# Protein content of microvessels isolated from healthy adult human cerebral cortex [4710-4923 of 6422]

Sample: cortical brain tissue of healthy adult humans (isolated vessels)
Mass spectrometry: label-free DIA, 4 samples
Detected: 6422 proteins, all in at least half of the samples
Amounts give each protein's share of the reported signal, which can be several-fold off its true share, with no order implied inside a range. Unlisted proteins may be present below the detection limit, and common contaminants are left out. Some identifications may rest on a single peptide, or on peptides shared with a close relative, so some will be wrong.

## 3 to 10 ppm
AASDHPPT – L-aminoadipate-semialdehyde dehydrogenase-phosphopantetheinyl transferase
ADCY5 – Adenylate cyclase type 5
ADCYAP1R1 – Pituitary adenylate cyclase-activating polypeptide type I receptor
AIG1 – Androgen-induced gene 1 protein
AKTIP – AKT-interacting protein
AMACR – Alpha-methylacyl-CoA racemase
ANAPC2 – Anaphase-promoting complex subunit 2
ANLN – Anillin
ARFIP2 – Arfaptin-2
ARFRP1 – ADP-ribosylation factor-related protein 1
ARMH3 – Armadillo-like helical domain-containing protein 3
ASPA – Aspartoacylase
ASPSCR1 – Tether containing UBX domain for GLUT4
ATP5ME – ATP synthase F(0) complex subunit e, mitochondrial
ATP6V1G2 – V-type proton ATPase subunit G 2
ATP9B – Probable phospholipid-transporting ATPase IIB
BECN1 – Beclin-1
BMP2K – BMP-2-inducible protein kinase
BTBD8 – BTB/POZ domain-containing protein 8
C18orf32 – UPF0729 protein C18orf32
CAD – Multifunctional protein CAD
CCDC134 – Coiled-coil domain-containing protein 134
CCNK – Cyclin-K
CCS – Copper chaperone for superoxide dismutase
CCZ1B/CCZ1 – Vacuolar fusion protein CCZ1 homolog B
CDC40 – Pre-mRNA-processing factor 17
CHIC2 – Cysteine-rich hydrophobic domain-containing protein 2
CHMP5 – Charged multivesicular body protein 5
CNN2 – Calponin-2
CNOT2 – CCR4-NOT transcription complex subunit 2
CNTN4 – Contactin-4
CORO7 – Coronin-7
COX17 – Cytochrome c oxidase copper chaperone
CTIF – CBP80/20-dependent translation initiation factor
CTPS1 – CTP synthase 1
CTSG – Cathepsin G
DAB2 – Disabled homolog 2
DCAF11 – DDB1- and CUL4-associated factor 11
DDI2 – Protein DDI1 homolog 2
DDR2 – Discoidin domain-containing receptor 2
DENND10 – DENN domain-containing protein 10
DGKA – Diacylglycerol kinase alpha
DLG3 – Disks large homolog 3
DMAC1 – Distal membrane-arm assembly complex protein 1
DNAAF10 – Dynein axonemal assembly factor 10
DNAJC19 – Mitochondrial import inner membrane translocase subunit TIM14
EGLN1 – Egl nine homolog 1
EHBP1 – EH domain-binding protein 1
EIF2B4 – Translation initiation factor eIF2B subunit delta
ELOC – Elongin-C
ERG28 – Ergosterol biosynthetic protein 28 homolog
FAM241B – Protein FAM241B
FCF1 – rRNA-processing protein FCF1 homolog
FCGR1A – High affinity immunoglobulin gamma Fc receptor I
FHL2 – Four and a half LIM domains protein 2
FNTA – Protein farnesyltransferase/geranylgeranyltransferase type-1 subunit alpha
FOCAD – Focadhesin
FOLH1 – Glutamate carboxypeptidase 2
FOXRED1 – FAD-dependent oxidoreductase domain-containing protein 1
FSD1L – FSD1-like protein
GABBR2 – Gamma-aminobutyric acid type B receptor subunit 2
GABPA – GA-binding protein alpha chain
GALNT17 – Polypeptide N-acetylgalactosaminyltransferase 17
GALNT4 – Polypeptide N-acetylgalactosaminyltransferase 4
GBP2 – Guanylate-binding protein 2
GLT8D1 – Glycosyltransferase 8 domain-containing protein 1
GMFB – Glia maturation factor beta
GPR108 – Protein GPR108
GPR158 – Metabotropic glycine receptor
GRM7 – Metabotropic glutamate receptor 7
GRWD1 – Glutamate-rich WD repeat-containing protein 1
GTF2F1 – General transcription factor IIF subunit 1
GTPBP4 – GTP-binding protein 4
HBG1 – Hemoglobin subunit gamma-1
HCCS – Holocytochrome c-type synthase
HEATR5B – HEAT repeat-containing protein 5B
HNRNPLL – Heterogeneous nuclear ribonucleoprotein L-like
HS1BP3 – HCLS1-binding protein 3
HS6ST1 – Heparan-sulfate 6-O-sulfotransferase 1
HSF1 – Heat shock factor protein 1
HYAL2 – Hyaluronidase-2
IGLON5 – IgLON family member 5
IGSF1 – Immunoglobulin superfamily member 1
IL13RA1 – Interleukin-13 receptor subunit alpha-1
IMPA2 – Inositol monophosphatase 2
INTS4 – Integrator complex subunit 4
IPO8 – Importin-8
ITGA9 – Integrin alpha-9
ITPK1 – Inositol-tetrakisphosphate 1-kinase
KBTBD6 – Kelch repeat and BTB domain-containing protein 6
KDR – Vascular endothelial growth factor receptor 2
KIFBP – KIF-binding protein
KLC4 – Kinesin light chain 4
KLK10 – Kallikrein-10
KLK6 – Kallikrein-6
KPNA2 – Importin subunit alpha-1
LAMTOR4 – Ragulator complex protein LAMTOR4
LRRC25 – Leucine-rich repeat-containing protein 25
LTBP3 – Latent-transforming growth factor beta-binding protein 3
LTN1 – E3 ubiquitin-protein ligase listerin
LUC7L – Putative RNA-binding protein Luc7-like 1
LXN – Latexin
MAGED2 – Melanoma-associated antigen D2
MAGI1 – Membrane-associated guanylate kinase, WW and PDZ domain-containing protein 1
MBNL1 – Muscleblind-like protein 1
MCAT – Malonyl-CoA-acyl carrier protein transacylase, mitochondrial
MCOLN1 – Mucolipin-1
MED6 – Mediator of RNA polymerase II transcription subunit 6
METTL9 – Protein-L-histidine N-pros-methyltransferase
MICU2 – Calcium uptake protein 2, mitochondrial
MIPEP – Mitochondrial intermediate peptidase
MMGT1 – ER membrane protein complex subunit 5
MMP14 – Matrix metalloproteinase-14
MORF4L2 – Mortality factor 4-like protein 2
MRPL20 – Large ribosomal subunit protein bL20m
MRPL23 – Large ribosomal subunit protein uL23m
MRPL27 – Large ribosomal subunit protein bL27m
MYCBP – c-Myc-binding protein
NAA35 – N-alpha-acetyltransferase 35, NatC auxiliary subunit
NAGLU – Alpha-N-acetylglucosaminidase
NAPEPLD – N-acyl-phosphatidylethanolamine-hydrolyzing phospholipase D
NAT14 – Probable N-acetyltransferase 14
NELL2 – Protein kinase C-binding protein NELL2
NEMP1 – Nuclear envelope integral membrane protein 1
NGDN – Neuroguidin
NPTXR – Neuronal pentraxin receptor
NRBP1 – Nuclear receptor-binding protein
OCRL – Inositol polyphosphate 5-phosphatase OCRL
OLFM3 – Noelin-3
ORM2 – Alpha-1-acid glycoprotein 2
OSBPL5 – Oxysterol-binding protein-related protein 5
PARL – Presenilin-associated rhomboid-like protein, mitochondrial
PARP16 – Protein mono-ADP-ribosyltransferase PARP16
PARP2 – Poly [ADP-ribose] polymerase 2
PCID2 – PCI domain-containing protein 2
PDPN – Podoplanin
PEX19 – Peroxisomal biogenesis factor 19
PLEKHF1 – Pleckstrin homology domain-containing family F member 1
PLPP2 – Phospholipid phosphatase 2
POLDIP3 – Polymerase delta-interacting protein 3
POLG2 – DNA polymerase subunit gamma-2
POLR1C – DNA-directed RNA polymerases I and III subunit RPAC1
POM121C – Nuclear envelope pore membrane protein POM 121C
PPIC – Peptidyl-prolyl cis-trans isomerase C
PPIG – Peptidyl-prolyl cis-trans isomerase G
PPM1K – Protein phosphatase Mn(2+)-dependent 1K
PPWD1 – Peptidylprolyl isomerase domain and WD repeat-containing protein 1
PRKCI – Protein kinase C iota type
PSME3IP1 – PSME3-interacting protein
PXK – PX domain-containing protein kinase-like protein
RAB31 – Ras-related protein Rab-31
RAD50 – DNA repair protein RAD50
RAI14 – Ankycorbin
RAPGEF3 – Rap guanine nucleotide exchange factor 3
RAVER1 – Ribonucleoprotein PTB-binding 1
RC3H1 – Roquin-1
RFC2 – Replication factor C subunit 2
RIDA – 2-iminobutanoate/2-iminopropanoate deaminase
RMC1 – Regulator of MON1-CCZ1 complex
RNF126 – E3 ubiquitin-protein ligase RNF126
RNPC3 – RNA-binding region-containing protein 3
RPL7L1 – Ribosomal protein uL30-like
RRP12 – RRP12-like protein
RTN4R – Reticulon-4 receptor
SEC14L2 – SEC14-like protein 2
SEC24A – Protein transport protein Sec24A
SEMA4C – Semaphorin-4C
SESTD1 – SEC14 domain and spectrin repeat-containing protein 1
SLC23A2 – Solute carrier family 23 member 2
SLC25A29 – Mitochondrial basic amino acids transporter
SLC25A36 – Solute carrier family 25 member 36
SLC2A5 – Solute carrier family 2, facilitated glucose transporter member 5
SLC30A6 – Zinc transporter 6
SLC37A3 – Sugar phosphate exchanger 3
SLC66A3 – Solute carrier family 66 member 3
SLC7A11 – Cystine/glutamate transporter
SLIT1 – Slit homolog 1 protein
SLTM – SAFB-like transcription modulator
SMARCA1 – SWI/SNF-related matrix-associated actin-dependent regulator of chromatin subfamily A member 1
SMOC1 – SPARC-related modular calcium-binding protein 1
SNX8 – Sorting nexin-8
SON – Protein SON
SPPL2A – Signal peptide peptidase-like 2A
SPPL2B – Signal peptide peptidase-like 2B
SREK1 – Splicing regulatory glutamine/lysine-rich protein 1
SRP19 – Signal recognition particle 19 kDa protein
ST6GALNAC3 – Alpha-N-acetylgalactosaminide alpha-2,6-sialyltransferase 3
STARD7 – StAR-related lipid transfer protein 7, mitochondrial
STK10 – Serine/threonine-protein kinase 10
STK25 – Serine/threonine-protein kinase 25
TCEA1 – Transcription elongation factor A protein 1
TMEM184B – Transmembrane protein 184B
TMEM201 – Transmembrane protein 201
TOE1 – Target of EGR1 protein 1
TP53BP1 – TP53-binding protein 1
TSC22D1 – TSC22 domain family protein 1
TSPAN2 – Tetraspanin-2
UBA7 – Ubiquitin-like modifier-activating enzyme 7
UBAP2L – Ubiquitin-associated protein 2-like
UBE2A – Ubiquitin-conjugating enzyme E2 A
UBE3C – Ubiquitin-protein ligase E3C
UBL3 – Ubiquitin-like protein 3
UBXN6 – UBX domain-containing protein 6
UGGT2 – UDP-glucose:glycoprotein glucosyltransferase 2
ULK3 – Serine/threonine-protein kinase ULK3
USP24 – Ubiquitin carboxyl-terminal hydrolase 24
UTP15 – U3 small nucleolar RNA-associated protein 15 homolog
VPS33B – Vacuolar protein sorting-associated protein 33B
VWA2 – von Willebrand factor A domain-containing protein 2
WDR47 – WD repeat-containing protein 47
XPOT – Exportin-T
YIPF4 – Protein YIPF4
YIPF6 – Protein YIPF6
ZNF638 – Zinc finger protein 638